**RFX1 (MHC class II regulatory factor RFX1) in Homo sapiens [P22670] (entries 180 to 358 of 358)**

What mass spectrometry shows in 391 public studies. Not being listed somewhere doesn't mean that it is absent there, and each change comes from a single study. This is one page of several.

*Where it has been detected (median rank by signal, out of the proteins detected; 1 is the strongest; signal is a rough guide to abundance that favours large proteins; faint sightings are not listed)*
  peripheral blood leukemia cells | rank 3800 of 5600 (3 studies, 3100 to 3800)
  PC-3 cells | rank 4100 of 6900 (5 studies, 1800 to 4600)
  GAMG cells | rank 4300 of 7400 (1 study)
  double-positive cells | rank 3800 of 5800 (1 study)
  THP-1 cells | rank 3900 of 6100 (8 studies, middle half 3300 to 4100)
  prostate cancer organoids | rank 4200 of 7100 (1 study)
  PL-21 cells | rank 3800 of 5700 (1 study)
  KM12SM cells | rank 4100 of 6700 (1 study)
  SK-MEL-147 cells | rank 4500 of 8000 (1 study)
  cultured cancer cells | rank 4600 of 8300 (1 study)
  colon organoids | rank 4400 of 7500 (1 study)
  U-87 MG cells | rank 4500 of 7900 (2 studies, 4000 to 5000)
  SKM-1 cells | rank 3900 of 6000 (1 study)
  Hep3B2.1-7 cells | rank 4100 of 6600 (1 study)
  MCF10A cells | rank 4400 of 7300 (4 studies, 3300 to 4700)
  SET-2 cells | rank 3900 of 5900 (1 study)
  U1 cells (Homo sapiens with Human immunodeficiency virus 1) | rank 4100 of 6400 (1 study)
  MM.1S cells | rank 4100 of 6400 (4 studies, 3500 to 4800)
  NB4 cells | rank 4000 of 6000 (1 study)
  iPSC-derived neuronal cells | rank 4500 of 7600 (1 study)
  PSN1 cells | rank 4900 of 8900 (1 study)
  RKO cells | rank 4400 of 7300 (2 studies, 4100 to 4800)
  ML-2 cells | rank 4000 of 5800 (1 study)
  HFFF-TERT fibroblasts (Homo sapiens with human cytomegalovirus) | rank 4000 of 5800 (1 study)
  KM12 cells | rank 4300 of 6700 (1 study)
  cancer-associated fibroblasts | rank 4300 of 6700 (2 studies, 4000 to 4600)
  AsPC-1 cells | rank 4300 of 6700 (1 study)
  OCI-AML5 cells | rank 4000 of 5900 (1 study)
  Huh7 cells | rank 4600 of 7600 (7 studies, 2100 to 4800)
  HEL92.1.7 cells | rank 4000 of 5800 (1 study)
  ME-1 cells | rank 4000 of 5800 (1 study)
  SW1990 cells | rank 4400 of 7000 (1 study)
  iPSC-derived dopaminergic neurons | rank 5000 of 8800 (1 study)
  HPAC cells | rank 4200 of 6100 (1 study)
  SW620 cells | rank 4600 of 7300 (2 studies, 3900 to 5200)
  brain endothelial cells | rank 4900 of 8500 (1 study)
  lung | rank 5300 of 9800 (2 studies, 4700 to 5800)
  osteoblasts | rank 4500 of 7100 (1 study)
  BE(2)-C cells | rank 4600 of 7400 (1 study)
  293T cells | rank 4700 of 7600 (1 study)
  iPSC-derived cardiac cells | rank 4400 of 6800 (1 study)
  293T cells (Homo sapiens with Severe acute respiratory syndrome coronavirus 2) | rank 4700 of 7600 (1 study)
  retinal pigment epithelium | rank 4500 of 7100 (1 study)
  U937 cells | rank 4300 of 6400 (3 studies, 3000 to 4700)
  Huh7 cells (Homo sapiens with Severe acute respiratory syndrome coronavirus 2) | rank 4700 of 7600 (1 study)
  mesenchymal stem cells | rank 4700 of 7500 (1 study)
  MFM223 and MDA-MB-231 cells | rank 4500 of 6900 (1 study)
  exocrine pancreas | rank 4500 of 6700 (1 study)
  Flp-In 293 cells | rank 4800 of 7700 (1 study)
  HepG2 cells | rank 5000 of 8200 (8 studies, middle half 4600 to 5300)
  LS1034 cells | rank 4900 of 7900 (1 study)
  NCI-H2030 cells | rank 4400 of 6200 (1 study)
  HFFF2 cells (Homo sapiens with Human betaherpesvirus 5) | rank 4600 of 6800 (1 study)
  SW480 cells | rank 5000 of 8200 (4 studies, 4000 to 5400)
  BLM cells | rank 4900 of 7700 (1 study)
  ARPE-19 cells | rank 5100 of 8300 (1 study)
  WM239A cells | rank 4700 of 7200 (1 study)
  lung endothelial cells | rank 5100 of 8500 (1 study)
  A-498 cells | rank 4800 of 7400 (1 study)
  kidney tubular epithelial cells | rank 5400 of 9200 (1 study)
  endothelial colony forming cells | rank 5100 of 8300 (1 study)
  cholangiocytes | rank 4900 of 7500 (1 study)
  aortic endothelial cells | rank 5200 of 8600 (1 study)
  kidney endothelial cells | rank 5200 of 8500 (1 study)
  GSC456 glioblastoma stem cells | rank 4700 of 7000 (1 study)
  IMR-90 cells | rank 4900 of 7500 (1 study)
  1BR3-hTERT cells | rank 4900 of 7400 (1 study)
  OVCAR-8 cells | rank 4600 of 6600 (1 study)
  colorectal tumor | rank 5800 of 10000 (1 study)
  Ewing sarcoma cells | rank 5000 of 7300 (1 study)
  BT-20 cells | rank 5300 of 8100 (1 study)
  RC-K8 cells | rank 5200 of 7800 (1 study)
  SNU-C5 cells | rank 5300 of 8000 (1 study)
  SNU-C5 cells (Homo sapiens with Escherichia coli) | rank 5700 of 9100 (1 study)
  MCF7 and T47D cells | rank 5100 of 7400 (1 study)
  Calu-3 cells | rank 5100 of 7400 (1 study)
  cardiac endothelial cells | rank 5500 of 8400 (1 study)
  hTERT RPE-1 cells | rank 5300 of 7800 (2 studies, 4900 to 5700)
  liver endothelial cells | rank 5600 of 8400 (1 study)
  HEK293 Flp-In cells | rank 5600 of 8400 (1 study)
  prostate cancer cells | rank 6300 of 9600 (1 study)

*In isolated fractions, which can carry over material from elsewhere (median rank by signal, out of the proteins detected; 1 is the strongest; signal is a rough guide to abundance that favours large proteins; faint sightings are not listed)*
  RPE1 cells, chromatin | rank 1200 of 4600 (1 study)
  HEK293 cells, chromatin | rank 1300 of 4500 (1 study)
  fibroblasts, nucleus (Homo sapiens with Murine respirovirus) | rank 2000 of 6600 (1 study)

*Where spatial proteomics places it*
  nucleus | NCI-H1568 cells, NCI-H1975 cells, NCI-H2009 cells, NCI-H727 cells, U2OS cells, HEK293 cells, iNeurons
  nucleosol | HCC827 cells, MCF7 cells, NCI-H322 cells

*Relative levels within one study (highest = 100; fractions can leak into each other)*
  PH5CH-LTm cells 100, PH5CM-LTb1 cells 79, PH5CH cells 76, Hep3B cells 65, down to PLC/PRF/5 cells 24
  fractions of neural stem cells: nucleus 100, whole 22, cytosol 12

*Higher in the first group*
  human A1847 ovarian cancer cells; dBET6-resistant vs parental: 1.7x (n=4)
  human A1847 ovarian cancer cells; thalidomide-degrader-resistant vs parental: 1.6x (n=4)
  human A549 cells; NS1 G184R vs NS1 G184 virus (dsRNA-binding mutant, F103/M106 background): 1.6x (n=6)
  human C3A hepatocellular carcinoma cells; 3D culture vs 2D culture: 2.1x (n=3)
  colorectal carcinoma tissue vs colorectal adenoma tissue; colorectal cancer vs adenoma: 1.7x (n=30)
  embryoid bodies differentiated from human hi12 iPSCs vs human hi12 induced pluripotent stem cells; embryoid bodies vs iPSCs: 1.4x (n=3)
  FACS-sorted erythroid cells from in vitro differentiation of human CD34+ hematopoietic stem and progenitor cells; polychromatophilic stage vs late basophilic stage: 1.6x (n=4)
  FACS-sorted erythroid cells from in vitro differentiation of human CD34+ hematopoietic stem and progenitor cells; orthochromatic stage vs polychromatophilic stage: 2.3x (n=4)
  microdissected parenchymal regions of pancreas from pancreatic ductal adenocarcinoma patients; neoplastic parenchyma vs histologically healthy acinar parenchyma: 3.6x (n=9)
  human HEK293T cells; chronic heat stress 39 °C for 4 days vs 37 °C, Hsp90α knockout: 1.5x (n=3)
  human KOLF2.1J iPSCs differentiated into neurons in culture; day 10 of neuronal differentiation vs undifferentiated iPSCs: 1.9x (n=5)
  human KOLF2.1J iPSCs differentiated into neurons in culture; day 14 of neuronal differentiation vs undifferentiated iPSCs: 2.2x (n=5)
  human KOLF2.1J iPSCs differentiated into neurons in culture; day 21 of neuronal differentiation vs undifferentiated iPSCs: 2.1x (n=5)
  human KOLF2.1J iPSCs differentiated into neurons in culture; day 28 of neuronal differentiation vs undifferentiated iPSCs: 3.4x (n=5)
  human Ff-I01 iPSCs differentiated into hepatocyte-like cells in 2D culture; day 4 of differentiation vs day 0 iPSCs: 2.1x (n=2)
  human Ff-I01 iPSCs differentiated into hepatocyte-like cells in 2D culture; day 7 of differentiation vs day 0 iPSCs: 2x (n=3)
  human Ff-I01 iPSCs differentiated into hepatocyte-like cells in 2D culture; day 9 of differentiation vs day 0 iPSCs: 1.7x (n=3)
  human Ff-I01 iPSCs differentiated into hepatocyte-like cells in 2D culture; day 11 of differentiation vs day 0 iPSCs: 1.5x (n=3)
  human LM3 hepatocellular carcinoma cells; MALAT1 knockdown vs negative control: 2x (n=3)
  human SKOV3-IP1 ovarian cancer cells; 500 nM decitabine vs untreated: 1.5x (n=3)
  human U1 promonocytic cells latently infected with HIV-1; DON plus prostratin vs untreated: 1.4x (n=3)
  chromatin fraction of human U2OS cells; H2O2 (60 min) vs untreated: 2x (n=4)
  tissue-engineered human veins; reconditioning with whole blood vs decellularized: 1.7x (n=15)

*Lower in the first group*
  primary B cells isolated from human peripheral blood and cultured; EBV infection (2 days) vs uninfected: 1.5x (n=3)
  primary B cells isolated from human peripheral blood and cultured; EBV infection (4 days) vs uninfected: 2.2x (n=3)
  primary B cells isolated from human peripheral blood and cultured; EBV infection (7 days) vs uninfected: 2.4x (n=3)
  primary B cells isolated from human peripheral blood and cultured; EBV infection (14 days) vs uninfected: 2.4x (n=3)
  primary B cells isolated from human peripheral blood and cultured; EBV infection (28 days) vs uninfected: 2.3x (n=3)
  primary chronic lymphocytic leukemia B cells from peripheral blood of patients, cultured ex vivo; 96 h after BCR stimulation vs before stimulation: 1.8x (n=6)
  10-week cortical organoids differentiated from human induced pluripotent stem cells vs human induced pluripotent stem cells (UCLiOO017-A-1 line); cortical organoids (BrainPhys medium) vs undifferentiated iPSCs: 2.1x (n=3)
  human H1688 small cell lung cancer cells stably expressing ZsGreen; ADAM12S overexpression vs ZsGreen control: 1.8x (n=3)
  human HEK293T cells; MG132 vs DMSO in cysteine-free medium: 1.9x (n=4)
  human HEK293T cells; MLN4924 vs DMSO in cysteine-free medium: 1.6x (n=4)
  CD34-positive hematopoietic stem cells from mobilized peripheral blood of healthy donors, expanded in vitro; 14 days on 3D PDMS scaffolds vs day 0: 1.6x (n=4)
  NP-40-insoluble fraction of human IMR90 lung fibroblasts; replicative senescent vs proliferative, both ATP-supplemented: 1.6x (n=4)
  proliferative early-passage human IMR90 lung fibroblasts; Inflachromene (5 days) vs untreated: 1.8x (n=3)
  human iPSC-derived cells carrying doxycycline-inducible NGN2, cultured feeder-free; day 7 of neuronal induction vs undifferentiated iPSCs: 2.3x (n=3)
  human iPSC-derived cells carrying doxycycline-inducible NGN2, cultured feeder-free; day 14 of neuronal induction vs undifferentiated iPSCs: 1.9x (n=3)
  human MCF7 breast cancer cells; STARD7 shRNA knockdown vs control shRNA: 2.5x (n=3)
  human MDA-MB-231 breast cancer cells; palbociclib (7 days) vs DMSO, in serum-containing medium: 1.6x (n=2)
  human MDA-MB-231 breast cancer cells; palbociclib (7 days) vs DMSO, serum-free medium for the last 24 h: 1.5x (n=3)
  human ReNcell neural stem cells differentiated into neurons; day 8 vs day 0 of neuronal induction, 2D culture: 1.4x (n=2)
  human ReNcell neural stem cells differentiated into neurons; day 18 vs day 0 of neuronal induction, 2D culture: 1.6x (n=2)
  human ReNcell neural stem cells differentiated into neurons; day 18 vs day 0 of neuronal induction, 3D culture: 1.3x (n=2)
  human SH-SY5Y neuroblastoma cells; FT671 vs DMSO, undifferentiated: 3.2x (n=3)
  human SUM159 breast cancer cells; MZ1-resistant vs parental: 1.5x (n=4)

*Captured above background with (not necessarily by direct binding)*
  streptavidin pull-downs of biotinylated proteins from human AD-293 cells transiently expressing BirA* fusions, grown with biotin; BirA*-TLK2 pull-down vs BirA* alone: 3.3x (n=9)
  BirA fusion streptavidin pull-downs from human CTV-1 cells; PU.1-BirA vs NLS-BirA: 5.7x (n=3)
  BirA fusion streptavidin pull-downs from human CTV-1 cells; PU.1 ΔQ-BirA vs NLS-BirA: 3.8x (n=3)
  BioID streptavidin pull-downs of BirA*-ARGLU1 from human Flp-In T-REx 293 cells vs streptavidin pull-downs of BirA* control from human Flp-In T-REx 293 cells; BirA*-ARGLU1 pull-down vs BirA* alone, both vehicle-treated: 24x (n=2)
  BioID streptavidin pull-downs of BirA*-GR from human Flp-In T-REx 293 cells vs streptavidin pull-downs of BirA* control from human Flp-In T-REx 293 cells; BirA*-GR pull-down vs BirA* alone, both with dexamethasone: 51x (n=2)
  streptavidin pull-downs from human HCT116 cells; base-edited endogenous p53-BirA* fusion vs uncut T2A-BirA* cells (no guide RNA): 2.9x (n=3)
  APEX proximity-labelling streptavidin pull-downs from human HEK293 cells expressing mu-opioid receptor; EYA4-APEX vs cytosolic APEX: 6.2x (n=3)
  anti-FLAG pull-downs from human HEK293 cells stably expressing FLAG-HA-EPOP vs anti-FLAG pull-downs from human HEK293 cells stably expressing FLAG-HA-GFP; EPOP C-terminal mutant pull-down vs GFP alone: quantified only in EPOP Cterm mutant (n=4)
  streptavidin pull-downs from human HEK293 cells; EHMT2-BirA*Flag pull-down vs BirA*Flag alone: 5.9x (n=3)
  streptavidin pull-downs from human HEK293 cells; BirA*Flag-tLT330 pull-down vs BirA*Flag alone: 3.9x (n=3)
  streptavidin pull-downs from human HEK293 cells; tLT330-BirA*Flag pull-down vs BirA*Flag alone: 6.6x (n=3)
  GlcNAz click-chemistry pull-downs from human HEK293T cells; GlcNAz labeling vs no GlcNAz: 5.7x (n=3)
  streptavidin pull-downs of biotinylated proteins from human HEK293T cells; C-terminal BirA-PAX3-FOXO1 proximity labelling vs BirA alone: quantified only in C-BirA PAX3-FOXO1 (n=4)
  acyl-biotin exchange pull-downs from human HEK293T cells; with hydroxylamine vs without hydroxylamine: quantified only in with hydroxylamine (n=2)
  streptavidin pull-downs of biotinylated proteins from live human HEK293T cells expressing APEX2 constructs; APEX2-lamin A fusion vs free APEX2: 3.2x (n=4)
  anti-AAK1 immunoprecipitates from human hTERT RPE1 cells; anti-AAK1 IP from wild-type vs AAK1 knockout cells: quantified only in wild-type IP (n=4)
  DNA-bait pull-downs from extracts of human acute leukemia cells; wild-type promoter bait vs mutated promoter bait: 200x (n=4)
  anti-Flag BAR pull-downs from human MCF7-Tet-Off cells with inducible ERα-Flag; ERα-Flag BAR without doxycycline vs with doxycycline (ERα-Flag silenced): 19x (n=3)
  BAR pull-downs from human MCF7 cells; ERα BAR vs no-primary-antibody control: quantified only in ERα BAR (n=3)
  XO44 probe pull-downs from human MV4-11 cells; 1 µM XO44 probe vs no probe (DMSO only): quantified only in Probe only (n=2)
  neutravidin pull-downs of biotinylated proteins from human NB4 cells expressing BirA ligase; C/EBPα p42-BirA vs BirA alone: 7.2x (n=8)
  neutravidin pull-downs of biotinylated proteins from human NB4 cells expressing BirA ligase; C/EBPα p30-BirA vs BirA alone: 4.3x (n=4)
  streptavidin pull-downs from human U2OS cells expressing myc-BirA* constructs; myc-BirA*-TLE1 proximity labelling vs myc-BirA* alone: 3.5x (n=2)
  streptavidin pull-downs from human U2OS cells expressing myc-BirA* constructs; myc-BirA*-TLE3 proximity labelling vs myc-BirA* alone: 4.1x (n=2)

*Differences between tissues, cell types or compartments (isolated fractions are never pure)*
  Homo sapiens; blood outgrowth endothelial cells vs umbilical vein endothelial cells, both untreated: 1.8x lower (n=3)
  Homo sapiens CD4+ T cells; nucleus vs cytosol, resting cells: 10x higher (n=3)
  Homo sapiens cultured cells; nucleus vs cytoplasm in mock-infected cells: quantified only in mock nucleus (n=4)
  Homo sapiens HEK293F cells; nuclear fraction vs cytoplasmic fraction: 3.1x higher (n=4)
  Homo sapiens; HepG2 cells vs PH5CH hepatocytes: 2.1x lower (n=3)
  Homo sapiens; HLE cells vs PH5CH hepatocytes: 1.7x lower (n=3)
  human neural stem cells; nucleus vs whole cell input: 4x higher (n=4)
  human neural stem cells; nucleus vs cytosol: 7.4x higher (n=4)

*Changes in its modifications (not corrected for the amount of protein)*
  S120 phosphorylation (P22670): human NCI-H358 lung cancer cells; MRTX1257 (24 h) vs DMSO: 1.4x higher (n=4)
  S120 phosphorylation (P22670): human MIA PaCa-2 pancreatic cancer cells; MRTX1257 (24 h) vs DMSO: 1.3x higher (n=4)
  S120 phosphorylation (P22670): human PANC-1 pancreatic carcinoma cells; vvDD-IL2 vaccinia virus infection vs mock: 1.4x lower (n=4)
  S159 phosphorylation (P22670): human 5637 bladder cancer cells; hypoxia and glucose deprivation vs normoxia and glucose-replete: 1.6x higher (n=3)
  S159 phosphorylation (P22670): human HCT116 cells; Salmonella infection (30 min) vs uninfected: 1.8x higher (n=3)
  S159 phosphorylation (P22670): human skin-derived mast cells cultured from skin; SCF (8 min) vs untreated: 1.9x lower (n=3)
  S159 phosphorylation (P22670): human skin-derived mast cells cultured from skin; SCF (30 min) vs untreated: 1.6x lower (n=3)
  S159 phosphorylation (P22670): human skin-derived mast cells cultured from foreskin tissue; SCF (8 min) vs untreated: 1.9x lower (n=3)
  S159 phosphorylation (P22670): human skin-derived mast cells cultured from foreskin tissue; SCF (30 min) vs untreated: 1.6x lower (n=3)
  S159 phosphorylation (P22670): human U2OS cells; thapsigargin (1 h) vs DMSO control: 2.8x lower (n=4)
  S204 phosphorylation (P22670): human DLD-1 cells; 10% serum (10 min) vs untreated: 1.9x lower (n=4)
  S94 phosphorylation (P22670): human HaCaT cells; 10% serum (10 min) vs untreated: 52x higher (n=4)
  S979 phosphorylation (P22670): human ML-1 cells; 10% serum (10 min) vs untreated: 7.3x lower (n=4)